## Homo sapiens GPD2, Glycerol-3-phosphate dehydrogenase, mitochondrial (entries 1 to 279 of 1118)

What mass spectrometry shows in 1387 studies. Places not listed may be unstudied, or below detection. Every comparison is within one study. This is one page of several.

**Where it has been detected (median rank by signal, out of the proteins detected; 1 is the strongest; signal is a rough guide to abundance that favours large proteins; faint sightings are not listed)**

- 451Lu cells | no. 80 of 4000 (1 study)
- urothelial tumor cells | no. 92 of 3700 (1 study)
- myospheres | no. 77 of 2500 (1 study)
- CA1 region of hippocampus | no. 120 of 5300 (1 study)
- SU.86.86 cells | no. 160 of 7900 (1 study)
- N/TERT-1 keratinocytes | no. 160 of 6900 (1 study)
- VM-Cub-1 cells | no. 110 of 2400 (1 study)
- giant cell tumor of bone cells | no. 190 of 7000 (1 study)
- HBLAK cells | no. 110 of 2400 (1 study)
- occipital artery | no. 150 of 4200 (1 study)
- bile duct | no. 160 of 4600 (1 study)
- RH36 cells | no. 160 of 4300 (1 study)
- MKL-1 cells (Homo sapiens with Merkel cell polyomavirus) | no. 150 of 3900 (1 study)
- perirhinal cortex | no. 170 of 4900 (1 study)
- HSMM-C3 cells | no. 160 of 4100 (1 study)
- MCF7-TR cells | no. 150 of 3100 (1 study)
- WM239A cells | no. 230 of 7200 (1 study)
- hippocampal graft (Homo sapiens with Mus musculus) | no. 250 of 7600 (1 study)
- cervical squamous cell carcinoma cells | no. 230 of 6300 (1 study)
- urothelial tumoroids | no. 180 of 3800 (1 study)
- H441 cells | no. 270 of 7600 (3 studies, 250 to 540)
- entorhinal cortex | no. 220 of 4800 (1 study)
- osteosarcoma cells | no. 280 of 7100 (1 study)
- U251 cells | no. 250 of 5400 (3 studies, 170 to 1100)
- MKN45 cells | no. 170 of 2400 (1 study)
- premotor cortex | no. 210 of 3700 (1 study)
- MD55A3 cells | no. 300 of 7700 (1 study)
- DKFZ-BT66 cells | no. 270 of 5700 (1 study)
- ABC-1 cells | no. 210 of 3300 (1 study)
- HFF cells infected with parasites (Toxoplasma gondii with Homo sapiens) | no. 240 of 4000 (1 study)
- pleura | no. 280 of 5500 (1 study)
- D283 Med cells | no. 370 of 9600 (1 study)
- glioblastoma stem cells | no. 210 of 2900 (2 studies, 70 to 350)
- bladder cancer cell lines | no. 270 of 4900 (1 study)
- craniopharyngioma | no. 240 of 3600 (1 study)
- medulloblastoma tumor | no. 380 of 8300 (1 study)
- cerebellum | no. 260 of 3700 (5 studies, 88 to 430)
- prefrontal cortex | no. 310 of 5000 (2 studies, 250 to 370)
- temporal artery | no. 290 of 4200 (1 study)
- gingival epithelial cells | no. 150 of 1100 (1 study)
- medulloblastoma | no. 400 of 7700 (2 studies, 370 to 420)
- proximal tubular epithelial cells | no. 360 of 6400 (1 study)
- osteoblasts | no. 390 of 7100 (1 study)
- NUGC-4 cells | no. 220 of 2300 (1 study)
- hippocampus | no. 300 of 4100 (4 studies, 140 to 570)
- KYSE-270 cells | no. 440 of 8300 (1 study)
- macrophages | no. 290 of 3600 (2 studies, 140 to 450)
- OMM2.3 cells | no. 280 of 3300 (1 study)
- valve interstitial cells | no. 420 of 7600 (1 study)
- LS180 cells | no. 510 of 11000 (1 study)
- DKFZ-BT40 cells | no. 370 of 5600 (1 study)
- PeTa cells | no. 300 of 3700 (1 study)
- THP-1 macrophages (Homo sapiens with Vaccinia virus) | no. 420 of 7200 (1 study)
- acute myeloid leukemia cells | no. 330 of 4300 (1 study)
- dentate gyrus | no. 360 of 4900 (1 study)
- peripheral blood mononuclear cells | no. 400 of 5900 (5 studies, 160 to 1500)
- SNU-387 cells | no. 420 of 6300 (2 studies, 67 to 760)
- WaGa cells (Homo sapiens with Merkel cell polyomavirus) | no. 340 of 4200 (1 study)
- HLE-B3 cells | no. 360 of 4600 (1 study)
- pancreatic neuroendocrine neoplasm | no. 450 of 7000 (1 study)
- cortical plate | no. 280 of 2600 (1 study)
- cultured breast cell line | no. 460 of 6900 (1 study)
- HCCLM3 cells | no. 420 of 5800 (1 study)
- astrocytes (Homo sapiens with Human immunodeficiency virus 1 with Severe acute respiratory syndrome coronavirus 2) | no. 420 of 5600 (1 study)
- luminal progenitor cells | no. 430 of 5800 (1 study)
- SaOS-2 cells | no. 420 of 5400 (2 studies, 260 to 580)
- platelets | no. 320 of 3100 (7 studies, 170 to 460)
- TT cells | no. 520 of 8100 (1 study)
- middle temporal gyrus | no. 330 of 3200 (1 study)
- COR-L24 cells | no. 530 of 8500 (1 study)
- stem cell-derived cerebral organoids | no. 430 of 5600 (1 study)
- UPMD2 cells | no. 330 of 3200 (1 study)
- GP2d cells | no. 460 of 6200 (1 study)
- RD cells | no. 520 of 7700 (2 studies, 350 to 700)
- patient-derived tumoroids | no. 490 of 6600 (1 study)
- astrocytes (Homo sapiens with Severe acute respiratory syndrome coronavirus 2) | no. 450 of 5600 (1 study)
- brain | no. 400 of 4300 (6 studies, 39 to 1100)
- blood platelets | no. 310 of 2600 (4 studies, 150 to 420)
- fibroblasts (Homo sapiens with Human betaherpesvirus 5) | no. 510 of 6900 (1 study)
- prostate cancer organoids | no. 520 of 7100 (1 study)
- SNU-C5 cells (Homo sapiens with Escherichia coli) | no. 590 of 9100 (1 study)
- MDA-MB-435 cells | no. 280 of 2000 (1 study)
- TIG-3 cells | no. 520 of 6700 (1 study)
- BxPC-3 cells | no. 370 of 3300 (3 studies, 370 to 1000)
- Calu-3 cells | no. 550 of 7400 (2 studies, 310 to 800)
- sensorimotor cortex | no. 360 of 3200 (1 study)
- temporal cortex | no. 440 of 4800 (2 studies, 320 to 570)
- SK-MEL-28 cells | no. 550 of 7000 (2 studies, 400 to 700)
- tumor | no. 520 of 6200 (1 study)
- SNU-C5 cells | no. 600 of 8000 (1 study)
- breast cell lines | no. 320 of 2300 (1 study)
- iPSC-derived midbrain progenitor cells | no. 550 of 6700 (1 study)
- Calu-3 cells (Homo sapiens with Severe acute respiratory syndrome coronavirus 2) | no. 580 of 7400 (4 studies, 430 to 820)
- endometrium | no. 430 of 4000 (1 study)
- K029A cells | no. 560 of 6600 (1 study)
- NCI-H838 cells | no. 380 of 3100 (1 study)
- intestine | no. 350 of 2600 (1 study)
- NCI-H660 cells | no. 690 of 9500 (1 study)
- Purkinje cells | no. 410 of 3400 (1 study)
- glioma stem cells | no. 600 of 7000 (3 studies, 270 to 820)
- A549 cells (Homo sapiens with Human adenovirus C serotype 5) | no. 540 of 5600 (1 study)
- HFFF-TERT fibroblasts (Homo sapiens with human cytomegalovirus) | no. 540 of 5800 (1 study)
- bronchoalveolar lavage fluid | no. 490 of 4600 (1 study)
- BT-20 cells | no. 560 of 6000 (2 studies, 360 to 760)
- THP-1 cells (Homo sapiens with Semliki Forest virus) | no. 510 of 4900 (1 study)
- cerebral cortex | no. 540 of 5500 (5 studies, 350 to 640)
- Huh7 cells (Homo sapiens with MERS coronavirus) | no. 600 of 6900 (1 study)
- pancreatic duct-like organoids | no. 530 of 5200 (2 studies, 470 to 590)
- air-liquid interface bronchial epithelial cultures (Homo sapiens with Rhinovirus C) | no. 320 of 1900 (1 study)
- NCI-H1568 cells | no. 620 of 7200 (1 study)
- iPSC-derived cardioids | no. 500 of 4600 (1 study)
- Caco-2 cells (Homo sapiens with Severe acute respiratory syndrome coronavirus 2) | no. 530 of 5100 (4 studies, 280 to 900)
- honeycomb cyst airway | no. 440 of 3500 (1 study)
- metastatic pancreatic ductal adenocarcinoma tumor | no. 620 of 7000 (1 study)
- iPSC-derived microglia | no. 510 of 4800 (4 studies, 420 to 1100)
- NCI-H292 cells | no. 340 of 2000 (1 study)
- OE33 cells | no. 500 of 4600 (2 studies, 320 to 690)
- nasal mucosa | no. 470 of 4000 (1 study)
- PEO1 cells | no. 590 of 6300 (1 study)
- SF188 cells | no. 390 of 2800 (1 study)
- OV231 cells | no. 640 of 7200 (1 study)
- SK-MEL-239 cells | no. 510 of 4700 (1 study)
- ovarian clear cell carcinoma cells | no. 590 of 6100 (1 study)
- peripheral blood AML blasts | no. 560 of 5500 (1 study)
- Huh7 cells (Homo sapiens with Severe acute respiratory syndrome coronavirus 2) | no. 580 of 5900 (2 studies, 520 to 640)
- breast tumor | no. 490 of 4100 (7 studies, 320 to 1700)
- nasal epithelium ALI culture (Homo sapiens with Severe acute respiratory syndrome coronavirus 2) | no. 500 of 4300 (1 study)
- HFF-1 cells (Homo sapiens with Human betaherpesvirus 5) | no. 550 of 5100 (1 study)
- placenta barrier model | no. 640 of 7000 (1 study)
- UPMM2 cells | no. 420 of 3000 (1 study)
- nasal epithelium ALI culture | no. 500 of 4300 (1 study)
- UPMM3 cells | no. 440 of 3200 (1 study)
- gastric cancer cell lines | no. 670 of 7500 (1 study)
- HCA2 fibroblasts | no. 340 of 2000 (1 study)
- A549 cells (Homo sapiens with Simian adenovirus Y25 with Severe acute respiratory syndrome coronavirus 2) | no. 620 of 6400 (1 study)
- MDA-MB-231-LM2 cells | no. 580 of 5600 (1 study)
- peripheral blood leukemia cells | no. 590 of 5600 (3 studies, 510 to 650)
- KM12L4a cells | no. 590 of 5600 (1 study)
- AML blasts | no. 600 of 5800 (2 studies, 560 to 650)
- HFFF-TERT fibroblasts (Homo sapiens with Vaccinia virus) | no. 670 of 6900 (2 studies, 430 to 920)
- MCF7 cells | no. 530 of 4200 (36 studies, middle half 380 to 800)
- cerebral thrombus | no. 190 of 530 (1 study)
- HCC827 cells | no. 550 of 4500 (2 studies, 250 to 850)
- Merkel cell carcinoma xenograft tumor (Homo sapiens with Mus musculus) | no. 850 of 11000 (1 study)
- LS1034 cells | no. 730 of 7900 (1 study)
- fibroblasts (Homo sapiens with human cytomegalovirus) | no. 670 of 6600 (1 study)
- HFFF-TERT fibroblasts | no. 680 of 6900 (2 studies, 450 to 920)
- ovarian carcinoma | no. 550 of 4400 (1 study)
- 3D bone model | no. 480 of 3300 (1 study)
- pancreatic tumor epithelium | no. 470 of 3200 (1 study)
- astrocytes | no. 520 of 4000 (3 studies, 520 to 1600)
- ovarian tumor | no. 720 of 7300 (3 studies, 630 to 910)
- KURAMOCHI cells | no. 600 of 5100 (1 study)
- SCC13 cells | no. 560 of 4400 (1 study)
- intestinal epithelial cell monolayers | no. 640 of 5500 (1 study)
- RERF-LC-KJ cells | no. 490 of 3300 (1 study)
- parietal cortex | no. 530 of 3700 (1 study)
- cerebellar cortex | no. 340 of 1500 (1 study)
- occipital cortex | no. 540 of 3800 (1 study)
- cultured adipocytes | no. 680 of 6000 (1 study)
- HFFF2 cells (Homo sapiens with Human betaherpesvirus 5) | no. 720 of 6800 (1 study)
- midbrain organoids | no. 700 of 6300 (1 study)
- HCT116 cells | no. 650 of 5300 (33 studies, middle half 510 to 860)
- Ishikawa cells | no. 650 of 5400 (2 studies, 550 to 760)
- HPAF-II cells | no. 470 of 2700 (3 studies, 390 to 600)
- H4 cells | no. 640 of 5100 (1 study)
- MDA-MB-415 cells | no. 570 of 4000 (1 study)
- HBEC3-KT cells | no. 610 of 4600 (1 study)
- SCaBER cells | no. 660 of 5400 (1 study)
- H4 neuroglioma cells | no. 530 of 3500 (1 study)
- NCI-H2030 cells | no. 680 of 5600 (2 studies, 660 to 700)
- monocytes (Homo sapiens with Zika virus) | no. 480 of 2800 (1 study)
- pericytes | no. 730 of 6500 (1 study)
- NCI-H23 cells | no. 670 of 5400 (2 studies, 470 to 870)
- iris | no. 480 of 2800 (1 study)
- MEL202 R625G-DEG cells | no. 810 of 7900 (1 study)
- N/TERT keratinocytes | no. 630 of 4700 (1 study)
- Ewing sarcoma xenograft tumors (Homo sapiens with Mus musculus) | no. 690 of 5600 (1 study)
- low-grade serous ovarian carcinoma cell lines | no. 680 of 5500 (1 study)
- iPSC-derived macrophages | no. 620 of 4500 (4 studies, 330 to 1200)
- RKO cells | no. 670 of 5200 (9 studies, middle half 520 to 920)
- metastatic tumor | no. 420 of 2100 (1 study)
- cultured cancer cells | no. 850 of 8300 (1 study)
- temporal lobe | no. 570 of 3800 (1 study)
- lung tumor | no. 640 of 4700 (5 studies, 360 to 890)
- feces (microbial community with Homo sapiens) | no. 370 of 1600 (1 study)
- iPSC-derived cardiac cells | no. 780 of 6800 (1 study)
- A549-hACE2 cells (Homo sapiens with Severe acute respiratory syndrome coronavirus 2) | no. 780 of 6700 (1 study)
- Caco-2 cells | no. 660 of 4900 (6 studies, 610 to 1300)
- Panc 10.05 cells | no. 700 of 5500 (1 study)
- A549-hACE2 cells | no. 780 of 6700 (1 study)
- intestinal organoid monolayers (Homo sapiens with microbial community) | no. 760 of 6300 (1 study)
- SW1710 cells | no. 480 of 2500 (1 study)
- type 2 skeletal muscle fibers | no. 420 of 1900 (1 study)
- iPSC-derived astrocytes (Homo sapiens with JC polyomavirus) | no. 840 of 7600 (1 study)
- prostate cancer cells | no. 810 of 7100 (3 studies, 640 to 1400)
- bone marrow mesenchymal stem cells | no. 720 of 5500 (2 studies, 370 to 1100)
- HFFF-TERT fibroblasts (Homo sapiens with Human betaherpesvirus 5) | no. 810 of 7000 (2 studies, 730 to 880)
- U-87 MG cells | no. 700 of 5200 (4 studies, 300 to 730)
- BT-549 cells | no. 810 of 7000 (3 studies, 520 to 1900)
- muscle-tendon tissue | no. 530 of 3000 (1 study)
- brown adipocytes | no. 540 of 3100 (1 study)
- adipocytes | no. 600 of 3700 (2 studies, 430 to 760)
- OKF6/TERT1 cells | no. 630 of 4100 (1 study)
- urothelial cells | no. 860 of 7500 (1 study)
- endothelial colony forming cells | no. 900 of 8300 (1 study)
- urothelial cells (Homo sapiens with BK polyomavirus) | no. 860 of 7500 (1 study)
- microglia | no. 850 of 7200 (1 study)
- MCF7 and T47D cells | no. 860 of 7400 (1 study)
- PC-3 cells | no. 760 of 5800 (10 studies, middle half 620 to 1000)
- cortical organoids | no. 700 of 4900 (4 studies, 580 to 1600)
- enteroids | no. 800 of 6300 (1 study)
- amygdala | no. 420 of 1700 (1 study)
- neuroepithelial stem cells | no. 580 of 3200 (1 study)
- A431 cells | no. 790 of 6200 (4 studies, 550 to 1300)
- HFE145 cells | no. 500 of 2400 (1 study)
- HGEK-16 gingival keratinocytes (Homo sapiens with Aggregatibacter actinomycetemcomitans) | no. 580 of 3300 (1 study)
- tumor pericytes | no. 760 of 5600 (1 study)
- differentiated neurons | no. 580 of 3200 (1 study)
- iPSC-derived neural cells | no. 930 of 8300 (1 study)
- trigeminal ganglion | no. 490 of 2300 (1 study)
- skeletal muscle fibers | no. 480 of 2200 (7 studies, 280 to 1200)
- Huh7 cells (Homo sapiens with SARS coronavirus) | no. 830 of 6500 (1 study)
- articular chondrocytes | no. 880 of 7200 (1 study)
- SW1463 cells | no. 960 of 8600 (1 study)
- frontal cortex | no. 620 of 3500 (6 studies, 380 to 2900)
- 1BR3-hTERT cells | no. 900 of 7400 (1 study)
- blastocyst | no. 800 of 5800 (1 study)
- embryoid bodies | no. 900 of 7200 (1 study)
- diffuse intrinsic pontine glioma cells | no. 540 of 2600 (1 study)
- LGG275 astrocytoma cells | no. 780 of 5300 (1 study)
- iPSC-derived podocytes | no. 620 of 3400 (1 study)
- mesangial cells | no. 890 of 6800 (1 study)
- low-density neutrophils | no. 610 of 3200 (1 study)
- limbal epithelial stem cells | no. 690 of 4100 (1 study)
- skeletal muscle myotubes | no. 630 of 3400 (2 studies, 320 to 940)
- colorectal cancer organoids | no. 850 of 6200 (3 studies, 520 to 1100)
- hTERT RPE-1 cells | no. 920 of 7100 (3 studies, 730 to 1100)
- 293T cells (Homo sapiens with Severe acute respiratory syndrome coronavirus 2) | no. 940 of 7600 (1 study)
- glioblastoma | no. 640 of 3400 (8 studies, middle half 490 to 790)
- colon cancer cells | no. 850 of 6100 (1 study)
- colon goblet cells | no. 900 of 6800 (1 study)
- ventricular zone | no. 550 of 2600 (1 study)
- Ewing sarcoma cells | no. 930 of 7300 (1 study)
- BJ-5ta cells | no. 870 of 6400 (1 study)
- 92-1 cells | no. 590 of 2900 (1 study)
- high-grade glioma | no. 650 of 3500 (2 studies, 580 to 720)
- heart left ventricle | no. 820 of 5500 (3 studies, 780 to 1600)
- colorectal adenoma | no. 800 of 5200 (2 studies, 650 to 950)
- SW1990 cells | no. 930 of 7000 (1 study)
- synovial fibroblasts | no. 860 of 6000 (1 study)
- RD cells (Homo sapiens with Enterovirus A71) | no. 570 of 2600 (1 study)
- 2-cell embryo | no. 870 of 6100 (1 study)
- testis | no. 700 of 3900 (2 studies, 610 to 780)
- patient-derived glioblastoma cells | no. 710 of 4100 (1 study)
- HGEK-16 gingival keratinocytes (Homo sapiens with Aggregatibacter aphrophilus with Aggregatibacter actinomycetemcomitans) | no. 650 of 3300 (1 study)
- circulating osteoprogenitor cells | no. 600 of 2900 (1 study)
- monocyte-derived macrophages | no. 700 of 3900 (10 studies, middle half 350 to 840)
- pancreatic islets | no. 770 of 4700 (3 studies, 480 to 1800)
- OVCAR-3 cells | no. 980 of 7300 (3 studies, 320 to 1000)
- pancreatic ductal adenocarcinoma xenograft (Homo sapiens with Mus musculus) | no. 600 of 2800 (1 study)
- pericytes (Homo sapiens with Human immunodeficiency virus 1 with Severe acute respiratory syndrome coronavirus 2) | no. 920 of 6500 (1 study)
- SW480 cells | no. 940 of 6700 (8 studies, middle half 820 to 1100)
- fibroblasts | no. 870 of 5700 (6 studies, 690 to 2000)
- gastric tumor tissue | no. 440 of 1500 (1 study)
- organotypic epidermis | no. 940 of 6700 (1 study)
- ML-2 cells | no. 880 of 5800 (1 study)
- bronchial epithelial cells (Homo sapiens with Severe acute respiratory syndrome coronavirus 2) | no. 850 of 5400 (1 study)
- colon mucosa | no. 710 of 3700 (4 studies, 600 to 1000)
- thyroid gland | no. 730 of 4000 (3 studies, 450 to 750)
- OECM-1 cells | no. 950 of 6700 (1 study)
- bronchial epithelial cells | no. 700 of 3600 (2 studies, 460 to 950)
- substantia nigra | no. 660 of 3200 (4 studies, 270 to 800)
- lung | no. 650 of 3100 (11 studies, middle half 540 to 1000)
- bone marrow stromal stem cells | no. 710 of 3700 (1 study)
- fibroblasts (Homo sapiens with Murine respirovirus) | no. 1000 of 7300 (1 study)
- BT-474 cells | no. 880 of 5600 (3 studies, 430 to 3100)
- SW480 and SW620 cells | no. 710 of 3700 (1 study)
- Hep3B2.1-7 cells | no. 960 of 6600 (1 study)